**Hemoglobin subunit epsilon-Y2 (Hbb-y), Mus musculus**

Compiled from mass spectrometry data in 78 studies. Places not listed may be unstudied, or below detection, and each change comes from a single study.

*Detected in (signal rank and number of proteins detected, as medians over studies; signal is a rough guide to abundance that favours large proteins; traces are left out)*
- cardiac outflow tract | no. 2 of 6200 (1 study)
- anterior presomitic mesoderm | no. 12 of 7500 (1 study)
- posterior presomitic mesoderm | no. 13 of 7400 (1 study)
- somites | no. 16 of 7500 (1 study)
- amniotic fluid | no. 6 of 530 (1 study)
- head | no. 26 of 5800 (1 study)
- embryo head | no. 44 of 7400 (1 study)
- embryonic cerebral cortex | no. 69 of 6200 (2 studies, 60 to 78)
- tail tendon | no. 97 of 2300 (1 study)
- fetal liver HSPCs | no. 140 of 3800 (1 study)
- embryonic heart ventricle | no. 120 of 500 (1 study)
- pancreas | no. 530 of 7900 (1 study)
- lens | no. 480 of 3200 (1 study)
- cerebrospinal fluid | no. 540 of 2500 (2 studies, 70 to 1000)
- back skin | no. 820 of 3600 (1 study)
- blood progenitor cells | no. 1400 of 8300 (1 study)
- mini-oocytes | no. 1300 of 6000 (1 study)
- reticulocytes | no. 760 of 2000 (1 study)
- spleen | no. 1600 of 8300 (5 studies, 1300 to 2100)
- cardiomyocytes | no. 1500 of 5500 (1 study)
- gonadal white adipocytes | no. 2200 of 7600 (1 study)
- paw skin | no. 2200 of 6900 (2 studies, 1500 to 2800)
- right ventricle | no. 1600 of 3500 (2 studies, 680 to 2500)
- lung | no. 2200 of 6000 (10 studies, middle half 2000 to 2800)
- soleus muscle | no. 1700 of 3300 (2 studies, 1200 to 2200)
- thoracic aorta | no. 2700 of 7900 (1 study)
- synovial fluid cells | no. 1800 of 3100 (1 study)
- hypothalamus | no. 2600 of 6200 (4 studies, 1100 to 5000)
- forepaw | no. 2000 of 3500 (1 study)
- dorsal root ganglion | no. 3200 of 8800 (2 studies, 1400 to 5000)
- left ventricle | no. 2400 of 4800 (3 studies, 1200 to 2400)
- subcutaneous white adipose tissue | no. 2900 of 6900 (2 studies, 2800 to 3000)
- epididymal white adipose tissue | no. 2800 of 6200 (3 studies, 1600 to 4000)
- forearm bone | no. 2800 of 6400 (1 study)
- small intestine | no. 3000 of 6900 (1 study)
- liver | no. 2900 of 5800 (20 studies, middle half 2000 to 3600)
- femur | no. 3000 of 6200 (1 study)
- cortical GFP-negative cells | no. 2700 of 4700 (1 study)
- skeletal muscle | no. 3100 of 6200 (2 studies, 2400 to 3800)
- diaphragm | no. 3100 of 6100 (1 study)
- pelvis | no. 3300 of 6100 (1 study)
- cerebellum | no. 4000 of 6000 (1 study)

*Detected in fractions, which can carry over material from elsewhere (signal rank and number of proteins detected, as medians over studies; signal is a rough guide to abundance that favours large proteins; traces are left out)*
- neocortex, 80S ribosomes | no. 270 of 2200 (1 study)
- neocortex, polysomes | no. 300 of 2000 (1 study)

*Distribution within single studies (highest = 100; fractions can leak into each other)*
- dorsal spinal cord 100, dorsal root ganglion 71, paw skin 44

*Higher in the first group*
- primary B cells from mouse lymph nodes | activated vs naive | quantified only in Activated control (n=3)
- cortex of E15.5 mouse embryos | Yamanaka factor induction (i4F-NES) vs control | 1.8-fold (n=4)
- extracellular vesicles from J774 mouse macrophage cultures | Coxiella burnetii infection vs uninfected | 1.8-fold
- whole lenses of postnatal day 30 C57BL/6J mice vs whole lenses of postnatal day 1 C57BL/6J mice | postnatal day 30 vs postnatal day 1, wild type | 2.1-fold (n=3)
- liver of mice | HPRT1 DsiRNA lipid nanoparticles vs no lipid nanoparticles, wild type | 2.1-fold (n=3)
- primary hepatocytes isolated from liver of adult male C57BL/6NTac mice and 2D-cultured vs liver of adult male C57BL/6NTac mice | 24 h 2D culture of primary hepatocytes vs whole liver | 1.8-fold (n=8)
- subcutaneous white adipose tissue of male C57BL/6J mice | cold (5 °C) vs thermoneutral (30 °C), 3 weeks | 2-fold (n=5)

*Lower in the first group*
- amniotic fluid of mouse fetuses | day 17 vs day 15 | 2.8-fold (n=3)
- amniotic fluid of mouse fetuses | day 17 vs day 11 | 20-fold (n=3)
- sorted Lin-Sca1+c-Kit+ hematopoietic stem and progenitor cells from E16.5 fetal liver of mice | Becn1 knockout vs wild type, E16.5 | 6.5-fold (n=3)
- kidney of adult mice | unilateral ureteral obstruction vs sham operation | quantified only in Sham (n=5)
- liver of mice | liver-specific Lonp1 knockout vs wild type | 1.5-fold (n=3)
- lung tissue of mice | bleomycin-induced fibrosis at day 28 vs healthy day 0 | 2.2-fold (n=4)
- sorted blood reticulocytes of mice | Maea conditional knockout (Vav1-Cre) vs wild type | 1.8-fold (n=2)

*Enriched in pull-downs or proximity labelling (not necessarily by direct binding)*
- anti-GR chromatin pull-downs from liver of mice on a low-fat diet vs anti-IgG chromatin pull-downs from liver of mice on a low-fat diet | GR ChIP vs IgG ChIP, low-fat diet | quantified only in LF GR (n=3)
- anti-GR chromatin pull-downs from liver of mice on a high-fat diet vs anti-IgG chromatin pull-downs from liver of mice on a high-fat diet | GR ChIP vs IgG ChIP, high-fat diet | quantified only in HF GR (n=3)

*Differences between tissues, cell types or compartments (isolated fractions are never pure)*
- Mus musculus | GFP-positive interneurons vs GFP-negative cells, both sham | 2.9-fold higher (n=6)
- Mus musculus nuclear extract | kidney vs liver, ZT4 | 4.9-fold higher (n=3)
- Mus musculus nuclear extract | kidney vs liver, ZT7 | 2.7-fold higher (n=3)
- Mus musculus nuclear extract | lung vs liver, ZT7 | 6.4-fold higher (n=3)

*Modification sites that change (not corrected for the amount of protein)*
- S45 phosphorylation (P02104): embryonic hearts of E13.5 mice | Dp1Tyb (three Dyrk1a copies) vs Dp1Tyb with Dyrk1a reduced to two copies | 2-fold lower (n=5)
- S50 phosphorylation (P02104): embryonic hearts of E13.5 mice | Dp1Tyb (three Dyrk1a copies) vs Dp1Tyb with Dyrk1a reduced to two copies | 1.7-fold lower (n=5)
- S53 phosphorylation (P02104): embryonic hearts of E13.5 mice | Dp1Tyb (three Dyrk1a copies) vs Dp1Tyb with Dyrk1a reduced to two copies | 1.5-fold lower (n=5)